MNN11 (Alpha-1,6-mannosyltransferase) in Candida albicans [A0A1D8PCR3]

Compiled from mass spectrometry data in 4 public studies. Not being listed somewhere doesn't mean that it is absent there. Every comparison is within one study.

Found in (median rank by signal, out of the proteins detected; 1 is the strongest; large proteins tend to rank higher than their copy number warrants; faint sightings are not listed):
  cultured cells  no. 1800 of 3900 (2 studies, 1300 to 2300)
  bone marrow-derived macrophages (Mus musculus with Candida albicans)  no. 4800 of 9300 (1 study)

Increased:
  Candida albicans SC5314 cells | Spider medium vs YNB minimal medium | 2.9-fold (n=4)